## Aldehyde oxidase 1 (AOX1), Sus scrofa

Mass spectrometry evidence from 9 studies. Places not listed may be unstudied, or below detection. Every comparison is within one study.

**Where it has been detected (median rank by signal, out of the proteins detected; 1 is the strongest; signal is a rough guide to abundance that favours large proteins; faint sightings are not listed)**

- granulosa cells; #1200 of 4300 (1 study)
- kidney; #1400 of 3300 (1 study)
- liver; #2000 of 3700 (2 studies, 60 to 3900)
- pancreatic ductal organoids; #3100 of 8300 (1 study)
- lung; #3200 of 6100 (1 study)
- pancreas; #4400 of 6900 (1 study)

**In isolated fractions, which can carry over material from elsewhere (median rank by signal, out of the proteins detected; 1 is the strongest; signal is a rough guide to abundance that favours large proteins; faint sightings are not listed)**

- liver, microsomes; #55 of 1600 (1 study)
- liver, cytosol; #85 of 1300 (1 study)
- liver, microsomes; #220 of 1800 (1 study)